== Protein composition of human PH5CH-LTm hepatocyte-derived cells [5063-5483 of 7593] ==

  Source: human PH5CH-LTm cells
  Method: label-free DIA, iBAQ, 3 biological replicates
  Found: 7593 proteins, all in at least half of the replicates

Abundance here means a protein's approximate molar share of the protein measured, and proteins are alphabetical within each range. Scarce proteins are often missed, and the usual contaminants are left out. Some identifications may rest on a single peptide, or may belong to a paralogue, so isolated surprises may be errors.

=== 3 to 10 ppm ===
ANAPC16 (Anaphase-promoting complex subunit 16); ANAPC2 (Anaphase-promoting complex subunit 2); ANKRD40 (Ankyrin repeat domain-containing protein 40); APPL2 (DCC-interacting protein 13-beta); ARID2 (AT-rich interactive domain-containing protein 2); ATF7IP (Activating transcription factor 7-interacting protein 1); BDH1 (D-beta-hydroxybutyrate dehydrogenase, mitochondrial); CAMK1D (Calcium/calmodulin-dependent protein kinase type 1D); CCDC97 (Coiled-coil domain-containing protein 97); CCNH (Cyclin-H); CD55 (Complement decay-accelerating factor); CDCP1 (CUB domain-containing protein 1); CERT1 (Ceramide transfer protein).
CNOT6L (CCR4-NOT transcription complex subunit 6-like); COG3 (Conserved oligomeric Golgi complex subunit 3); CTU1 (Cytoplasmic tRNA 2-thiolation protein 1); DDX19B (ATP-dependent RNA helicase DDX19B); ERCC4 (DNA repair endonuclease XPF); ERF (ETS domain-containing transcription factor ERF); EYA3 (Protein phosphatase EYA3); FBXO4 (F-box only protein 4); GALK2 (N-acetylgalactosamine kinase); GLRX2 (Glutaredoxin-2, mitochondrial); GOLGA4 (Golgin subfamily A member 4); HAUS1 (HAUS augmin-like complex subunit 1); INPP1 (Inositol polyphosphate 1-phosphatase).
INTS6 (Integrator complex subunit 6); ISG20L2 (Interferon-stimulated 20 kDa exonuclease-like 2); ITGAE (Integrin alpha-E); MCM10 (Protein MCM10 homolog); MTO1 (5-taurinomethyluridine-[tRNA] synthase subunit MTO1, mitochondrial); NT5DC3 (5'-nucleotidase domain-containing protein 3); NTHL1 (Endonuclease III-like protein 1); PHC2 (Polyhomeotic-like protein 2); PIP4K2B (Phosphatidylinositol 5-phosphate 4-kinase type-2 beta); PLGRKT (Plasminogen receptor (KT)); POLRMT (DNA-directed RNA polymerase, mitochondrial); PPCDC (Phosphopantothenoylcysteine decarboxylase); RBPMS2 (RNA-binding protein with multiple splicing 2).
RETSAT (All-trans-retinol 13,14-reductase); SCAF1 (Splicing factor, arginine/serine-rich 19); SDSL (Serine dehydratase-like); SH3RF1 (E3 ubiquitin-protein ligase SH3RF1); SPIRE1 (Protein spire homolog 1); TCIRG1 (V-type proton ATPase 116 kDa subunit a 3); TDRD3 (Tudor domain-containing protein 3); TEDC1 (Tubulin epsilon and delta complex protein 1); TFDP1 (Transcription factor Dp-1); TLK1 (Serine/threonine-protein kinase tousled-like 1); TPRN (Taperin); TRAPPC12 (Trafficking protein particle complex subunit 12); TRPT1 (tRNA 2'-phosphotransferase 1).
TSPAN31 (Tetraspanin-31); TSPAN6 (Tetraspanin-6); TXNRD2 (Thioredoxin reductase 2, mitochondrial); TYMP (Thymidine phosphorylase); VPS35L (VPS35 endosomal protein-sorting factor-like); VPS37A (Vacuolar protein sorting-associated protein 37A); ZMYM4 (Zinc finger MYM-type protein 4).

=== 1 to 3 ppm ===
ACADS (Short-chain specific acyl-CoA dehydrogenase, mitochondrial); ACBD5 (Acyl-CoA-binding domain-containing protein 5); ACSF3 (Malonate--CoA ligase ACSF3, mitochondrial); ACTN3 (Alpha-actinin-3); ACTR6 (Actin-related protein 6); ADAM17 (Disintegrin and metalloproteinase domain-containing protein 17); ADPGK (ADP-dependent glucokinase); AGAP3 (Arf-GAP with GTPase, ANK repeat and PH domain-containing protein 3); AGO1 (Protein argonaute-1); AKAP11 (A-kinase anchor protein 11); AKAP13 (A-kinase anchor protein 13); AKIRIN2 (Akirin-2); AKT1 (RAC-alpha serine/threonine-protein kinase); ALAS1 (5-aminolevulinate synthase, non-specific, mitochondrial); ALKBH2 (DNA oxidative demethylase ALKBH2); ALKBH3 (Alpha-ketoglutarate-dependent dioxygenase alkB homolog 3); ALKBH8 (tRNA (carboxymethyluridine(34)-5-O)-methyltransferase ALKBH8); ALPP (Alkaline phosphatase, placental type); AMZ2 (Archaemetzincin-2); ANKRD28 (Serine/threonine-protein phosphatase 6 regulatory ankyrin repeat subunit A); ANKRD39 (Ankyrin repeat domain-containing protein 39); ANKRD52 (Serine/threonine-protein phosphatase 6 regulatory ankyrin repeat subunit C).
ANO10 (Anoctamin-10); ANO6 (Anoctamin-6); AP3B2 (AP-3 complex subunit beta-2); AP4E1 (AP-4 complex subunit epsilon-1); ARAP1 (Arf-GAP with Rho-GAP domain, ANK repeat and PH domain-containing protein 1); ARFRP1 (ADP-ribosylation factor-related protein 1); ARHGAP11A (Rho GTPase-activating protein 11A); ARHGAP5 (Rho GTPase-activating protein 5); ARHGEF10 (Rho guanine nucleotide exchange factor 10); ARID1B (AT-rich interactive domain-containing protein 1B); ARL4C (ADP-ribosylation factor-like protein 4C); ARMC9 (LisH domain-containing protein ARMC9); ARRDC1 (Arrestin domain-containing protein 1); ATG13 (Autophagy-related protein 13); ATN1 (Atrophin-1); ATP6V0A2 (V-type proton ATPase 116 kDa subunit a 2); AVL9 (Late secretory pathway protein AVL9 homolog); B4GALT1 (Beta-1,4-galactosyltransferase 1); BCAP29 (B-cell receptor-associated protein 29); BCL9L (B-cell CLL/lymphoma 9-like protein); BCR (Breakpoint cluster region protein); BIRC6 (Dual E2 ubiquitin-conjugating enzyme/E3 ubiquitin-protein ligase BIRC6).
BMP2K (BMP-2-inducible protein kinase); BOLA3 (BolA-like protein 3); BRK1 (Protein BRICK1); BSDC1 (BSD domain-containing protein 1); C18orf21 (UPF0711 protein C18orf21); C19orf25 (UPF0449 protein C19orf25); C1orf50 (Uncharacterized protein C1orf50); C6orf120 (UPF0669 protein C6orf120); CALCOCO2 (Calcium-binding and coiled-coil domain-containing protein 2); CAMK2B (Calcium/calmodulin-dependent protein kinase type II subunit beta); CAMLG (Guided entry of tail-anchored proteins factor CAMLG); CARD19 (Caspase recruitment domain-containing protein 19); CASKIN2 (Caskin-2); CCDC127 (Coiled-coil domain-containing protein 127); CCDC88A (Girdin); CCNDBP1 (Cyclin-D1-binding protein 1); CDC25B (M-phase inducer phosphatase 2); CDC25C (M-phase inducer phosphatase 3); CDK12 (Cyclin-dependent kinase 12); CENATAC (Centrosomal AT-AC splicing factor); CENPP (Centromere protein P); CENPQ (Centromere protein Q).
CENPT (Centromere protein T); CEP85 (Centrosomal protein of 85 kDa); CGN (Cingulin); CHPF2 (Chondroitin sulfate glucuronyltransferase); CIAO3 (Cytosolic iron-sulfur assembly component 3); CISD3 (CDGSH iron-sulfur domain-containing protein 3, mitochondrial); CKAP2L (Cytoskeleton-associated protein 2-like); CLMN (Calmin); CLYBL (Citramalyl-CoA lyase, mitochondrial); CNOT10 (CCR4-NOT transcription complex subunit 10); CNOT11 (CCR4-NOT transcription complex subunit 11); COL6A2 (Collagen alpha-2(VI) chain); COMMD1 (COMM domain-containing protein 1); COMMD4 (COMM domain-containing protein 4); COMMD7 (COMM domain-containing protein 7); CTNNAL1 (Alpha-catulin); DCAF11 (DDB1- and CUL4-associated factor 11); DCAF8 (DDB1- and CUL4-associated factor 8); DDX55 (ATP-dependent RNA helicase DDX55); DDX59 (Probable ATP-dependent RNA helicase DDX59); DEF6 (Differentially expressed in FDCP 6 homolog); DHRS4 (Dehydrogenase/reductase SDR family member 4).
DHTKD1 (2-oxoadipate dehydrogenase complex component E1); DLC1 (Rho GTPase-activating protein 7); DLGAP4 (Disks large-associated protein 4); DNAJA4 (DnaJ homolog subfamily A member 4); DNLZ (DNL-type zinc finger protein); DSE (Dermatan-sulfate epimerase); DUS3L (tRNA-dihydrouridine(47) synthase [NAD(P)(+)]-like); EDRF1 (Erythroid differentiation-related factor 1); EFR3A (Protein EFR3 homolog A); EHMT1 (Histone-lysine N-methyltransferase EHMT1); EIF1B (Eukaryotic translation initiation factor 1b); EML2 (Echinoderm microtubule-associated protein-like 2); ENTPD6 (Ectonucleoside triphosphate diphosphohydrolase 6); ENTR1 (Endosome-associated-trafficking regulator 1); EPB41L3 (Band 4.1-like protein 3); EPHB1 (Ephrin type-B receptor 1); ESPN (Espin); F13A1 (Coagulation factor XIII A chain); FAIM (Fas apoptotic inhibitory molecule 1); FAM111A (Serine protease FAM111A); FAM50B (Protein FAM50B); FAT1 (Protocadherin Fat 1).
FBXO3 (F-box only protein 3); FERMT1 (Fermitin family homolog 1); FIBP (Acidic fibroblast growth factor intracellular-binding protein); FKBP7 (Peptidyl-prolyl cis-trans isomerase FKBP7); FLCN (Folliculin); FMNL1 (Formin-like protein 1); FRK (Tyrosine-protein kinase FRK); FSD1 (Fibronectin type III and SPRY domain-containing protein 1); FZD6 (Frizzled-6); GAB1 (GRB2-associated-binding protein 1); GABARAP (Gamma-aminobutyric acid receptor-associated protein); GABPB1 (GA-binding protein subunit beta-1); GALNS (N-acetylgalactosamine-6-sulfatase); GALNT1 (Polypeptide N-acetylgalactosaminyltransferase 1); GGA1 (ADP-ribosylation factor-binding protein GGA1); GGCX (Vitamin K-dependent gamma-carboxylase); GKAP1 (G kinase-anchoring protein 1); GOLGA1 (Golgin subfamily A member 1); GPS2 (G protein pathway suppressor 2); GTF2H1 (General transcription factor IIH subunit 1); GUSB (Beta-glucuronidase); H6PD (GDH/6PGL endoplasmic bifunctional protein).
HAUS3 (HAUS augmin-like complex subunit 3); HAUS7 (HAUS augmin-like complex subunit 7); HEMK2 (Methyltransferase HEMK2); HIGD2A (HIG1 domain family member 2A, mitochondrial); HIKESHI (Protein Hikeshi); HLCS (Biotin--protein ligase); HMGN5 (High mobility group nucleosome-binding domain-containing protein 5); HSD17B8 ((3R)-3-hydroxyacyl-CoA dehydrogenase); HTRA2 (Serine protease HTRA2, mitochondrial); HTT (Huntingtin); IGFBP1 (Insulin-like growth factor-binding protein 1); IKBKB (Inhibitor of nuclear factor kappa-B kinase subunit beta); INTS8 (Integrator complex subunit 8); ITGA11 (Integrin alpha-11); ITGA2 (Integrin alpha-2); ITPRID2 (Protein ITPRID2); ITSN1 (Intersectin-1); JADE1 (Protein Jade-1); JMY (Junction-mediating and -regulatory protein); JTB (Protein JTB); KCTD14 (BTB/POZ domain-containing protein KCTD14); KCTD9 (BTB/POZ domain-containing protein KCTD9).
KIF1B (Kinesin-like protein KIF1B); KNTC1 (Kinetochore-associated protein 1); KSR1 (Kinase suppressor of Ras 1); LATS1 (Serine/threonine-protein kinase LATS1); LDB1 (LIM domain-binding protein 1); LIG4 (DNA ligase 4); LRRC1 (Leucine-rich repeat-containing protein 1); LRRC42 (Leucine-rich repeat-containing protein 42); LRRK1 (Leucine-rich repeat serine/threonine-protein kinase 1); MAN1A2 (Mannosyl-oligosaccharide 1,2-alpha-mannosidase IB); MAP7D2 (MAP7 domain-containing protein 2); MASTL (Serine/threonine-protein kinase greatwall); MCM3AP (Germinal-center associated nuclear protein); MDN1 (Midasin); MED14 (Mediator of RNA polymerase II transcription subunit 14); MED8 (Mediator of RNA polymerase II transcription subunit 8); MEN1 (Menin); MIB2 (E3 ubiquitin-protein ligase MIB2); MICB (MHC class I polypeptide-related sequence B); MICU2 (Calcium uptake protein 2, mitochondrial); MIDEAS (Mitotic deacetylase-associated SANT domain protein); MINK1 (Misshapen-like kinase 1).
MLST8 (Target of rapamycin complex subunit LST8); MMADHC (Cobalamin trafficking protein CblD); MRM2 (rRNA methyltransferase 2, mitochondrial); MTFR2 (Mitochondrial fission regulator 2); MTM1 (Myotubularin); MTMR12 (Myotubularin-related protein 12); MTX3 (Metaxin-3); MXRA7 (Matrix-remodeling-associated protein 7); MYO5A (Unconventional myosin-Va); NABP1 (SOSS complex subunit B2); NABP2 (SOSS complex subunit B1); NAPRT (Nicotinate phosphoribosyltransferase); NCAPG2 (Condensin-2 complex subunit G2); NDUFAF7 (Protein arginine methyltransferase NDUFAF7, mitochondrial); NEPRO (Nucleolus and neural progenitor protein); NF1 (Neurofibromin); NFIB (Nuclear factor 1 B-type); NLRP2 (NACHT, LRR and PYD domains-containing protein 2); NLRX1 (NLR family member X1); NOL12 (Nucleolar protein 12); NOL3 (Nucleolar protein 3); NRGN (Neurogranin).
NSD2 (Histone-lysine N-methyltransferase NSD2); NTAN1 (Protein N-terminal asparagine amidohydrolase); NUDT19 (Acyl-coenzyme A diphosphatase NUDT19); ODC1 (Ornithine decarboxylase); OPLAH (5-oxoprolinase); OSBPL2 (Oxysterol-binding protein-related protein 2); OSCP1 (Protein OSCP1); OXSM (3-oxoacyl-[acyl-carrier-protein] synthase, mitochondrial); PAAT (ATPase PAAT); PALM (Paralemmin-1); PCBD2 (Pterin-4-alpha-carbinolamine dehydratase 2); PCF11 (Pre-mRNA cleavage complex 2 protein Pcf11); PDE1C (Dual specificity calcium/calmodulin-dependent 3',5'-cyclic nucleotide phosphodiesterase 1C); PDK1 ([Pyruvate dehydrogenase (acetyl-transferring)] kinase isozyme 1, mitochondrial); PDSS1 (All trans-polyprenyl-diphosphate synthase PDSS1); PEX11B (Peroxisomal membrane protein 11B); PEX6 (Peroxisomal ATPase PEX6); PFKFB2 (6-phosphofructo-2-kinase/fructose-2,6-bisphosphatase 2); PHACTR4 (Phosphatase and actin regulator 4); PHC3 (Polyhomeotic-like protein 3); PI4KA (Phosphatidylinositol 4-kinase alpha); PIGG (GPI ethanolamine phosphate transferase 2, catalytic subunit).
PLEKHA1 (Pleckstrin homology domain-containing family A member 1); PLEKHA5 (Pleckstrin homology domain-containing family A member 5); PLPP3 (Phospholipid phosphatase 3); PMS1 (PMS1 protein homolog 1); PNISR (Arginine/serine-rich protein PNISR); POLE (DNA polymerase epsilon catalytic subunit A); PPFIBP2 (Liprin-beta-2); PPP1R12B (Protein phosphatase 1 regulatory subunit 12B); PPP1R12C (Protein phosphatase 1 regulatory subunit 12C); PPP2R5A (Serine/threonine-protein phosphatase 2A 56 kDa regulatory subunit alpha isoform); PPP2R5B (Serine/threonine-protein phosphatase 2A 56 kDa regulatory subunit beta isoform); PRMT7 (Protein arginine N-methyltransferase 7); PSMC3IP (Homologous-pairing protein 2 homolog); PSRC1 (Proline/serine-rich coiled-coil protein 1); PTGR3 (Prostaglandin reductase 3); PTPN6 (Tyrosine-protein phosphatase non-receptor type 6); RAB11FIP5 (Rab11 family-interacting protein 5); RAB2B (Ras-related protein Rab-2B); RAB4B (Ras-related protein Rab-4B); RAD51 (DNA repair protein RAD51 homolog 1); RAI1 (Retinoic acid-induced protein 1); RARS2 (Probable arginine--tRNA ligase, mitochondrial).
RB1 (Retinoblastoma-associated protein); RBM15B (Putative RNA-binding protein 15B); RBMXL1 (RNA binding motif protein, X-linked-like-1); REL (Proto-oncogene c-Rel); RHBDD2 (Rhomboid domain-containing protein 2); RICTOR (Rapamycin-insensitive companion of mTOR); RIPK4 (Receptor-interacting serine/threonine-protein kinase 4); RMND5A (E3 ubiquitin-protein transferase RMND5A); RND3 (Rho-related GTP-binding protein RhoE); RNF11 (RING finger protein 11); RNF167 (E3 ubiquitin-protein ligase RNF167); RNF213 (E3 ubiquitin-protein ligase RNF213); RNF31 (E3 ubiquitin-protein ligase RNF31); RNF34 (E3 ubiquitin-protein ligase RNF34); RPAIN (RPA-interacting protein); RPP25 (Ribonuclease P protein subunit p25); RRAD (GTP-binding protein RAD); RSBN1 (Lysine-specific demethylase 9); RUFY2 (RUN and FYVE domain-containing protein 2); RUSF1 (RUS family member 1); RWDD1 (RWD domain-containing protein 1); RYBP (RING1 and YY1-binding protein).
SAC3D1 (SAC3 domain-containing protein 1); SAV1 (Protein salvador homolog 1); SBNO1 (Protein strawberry notch homolog 1); SCARF2 (Scavenger receptor class F member 2); SDF2 (Stromal cell-derived factor 2); SEC22A (Vesicle-trafficking protein SEC22a); SEL1L (Protein sel-1 homolog 1); SERINC1 (Serine incorporator 1); SFT2D3 (Vesicle transport protein SFT2C); SHB (SH2 domain-containing adapter protein B); SIKE1 (Suppressor of IKBKE 1); SIRT2 (NAD-dependent protein deacetylase sirtuin-2); SKA1 (SKA complex subunit 1); SLC26A2 (Sulfate transporter); SLC30A9 (Proton-coupled zinc antiporter SLC30A9, mitochondrial); SLFN5 (Schlafen family member 5); SLMAP (Sarcolemmal membrane-associated protein); SMARCAL1 (SWI/SNF-related matrix-associated actin-dependent regulator of chromatin subfamily A-like protein 1); SMG1 (Serine/threonine-protein kinase SMG1); SMIM13 (Small integral membrane protein 13); SMIM26 (Small integral membrane protein 26); SNAPC5 (snRNA-activating protein complex subunit 5).
SNIP1 (Smad nuclear-interacting protein 1); SNX33 (Sorting nexin-33); SNX7 (Sorting nexin-7); SORT1 (Sortilin); SOS1 (Son of sevenless homolog 1); SPHK1 (Sphingosine kinase 1); SSBP2 (Single-stranded DNA-binding protein 2); ST3GAL4 (CMP-N-acetylneuraminate-beta-galactosamide-alpha-2,3-sialyltransferase 4); STARD10 (START domain-containing protein 10); STARD3NL (STARD3 N-terminal-like protein); STAT2 (Signal transducer and activator of transcription 2); STBD1 (Starch-binding domain-containing protein 1); STC2 (Stanniocalcin-2); STK17A (Serine/threonine-protein kinase 17A); SUDS3 (Sin3 histone deacetylase corepressor complex component SDS3); SUPT7L (STAGA complex 65 subunit gamma); TAF15 (TATA-binding protein-associated factor 2N); TAF4 (Transcription initiation factor TFIID subunit 4); TAF5 (Transcription initiation factor TFIID subunit 5); TAF9B (Transcription initiation factor TFIID subunit 9B); TANC1 (Protein TANC1); TANK (TRAF family member-associated NF-kappa-B activator).
TAOK3 (Serine/threonine-protein kinase TAO3); TAX1BP1 (Tax1-binding protein 1); TBC1D20 (TBC1 domain family member 20); TBP (TATA-box-binding protein); TDRKH (Tudor and KH domain-containing protein); TEFM (Transcription elongation factor, mitochondrial); TEX2 (Testis-expressed protein 2); TGS1 (Trimethylguanosine synthase); TIMP1 (Metalloproteinase inhibitor 1); TLE3 (Transducin-like enhancer protein 3); TMEM119 (Transmembrane protein 119); TMEM179B (Transmembrane protein 179B); TMEM245 (Transmembrane protein 245); TMEM260 (Protein O-mannosyl-transferase TMEM260); TMEM41A (Transmembrane protein 41A); TMEM50B (Transmembrane protein 50B); TNIP1 (TNFAIP3-interacting protein 1); TOPBP1 (DNA topoisomerase 2-binding protein 1); TPBG (Trophoblast glycoprotein); TRAPPC13 (Trafficking protein particle complex subunit 13); TRIM14 (Tripartite motif-containing protein 14); TRIM3 (Tripartite motif-containing protein 3).
TRIOBP (TRIO and F-actin-binding protein); TSEN2 (tRNA-splicing endonuclease subunit Sen2); TSPYL2 (Testis-specific Y-encoded-like protein 2); TSSK4 (Testis-specific serine/threonine-protein kinase 4); TTC13 (Tetratricopeptide repeat protein 13); TTC38 (Tetratricopeptide repeat protein 38); UAP1L1 (UDP-N-acetylhexosamine pyrophosphorylase-like protein 1); UBE2J1 (Ubiquitin-conjugating enzyme E2 J1); UBR2 (E3 ubiquitin-protein ligase UBR2); USF2 (Upstream stimulatory factor 2); VASN (Vasorin); VPS13C (Intermembrane lipid transfer protein VPS13C); VPS37B (Vacuolar protein sorting-associated protein 37B); VRK2 (Serine/threonine-protein kinase VRK2); WDR11 (WD repeat-containing protein 11); WDR45B (WD repeat domain phosphoinositide-interacting protein 3); WDR62 (WD repeat-containing protein 62); WDR81 (WD repeat-containing protein 81); WNT5B (Protein Wnt-5b); WWTR1 (WW domain-containing transcription regulator protein 1); XPA (DNA repair protein complementing XP-A cells); XPC (DNA repair protein complementing XP-C cells).
XRCC3 (DNA repair protein XRCC3); ZBTB10 (Zinc finger and BTB domain-containing protein 10); ZCCHC3 (Zinc finger CCHC domain-containing protein 3); ZEB2 (Zinc finger E-box-binding homeobox 2); ZFAND2B (AN1-type zinc finger protein 2B); ZFAND3 (AN1-type zinc finger protein 3); ZFP36L2 (mRNA decay activator protein ZFP36L2); ZNF143 (Zinc finger protein 143); ZNF512B (Zinc finger protein 512B); ZWILCH (Protein zwilch homolog).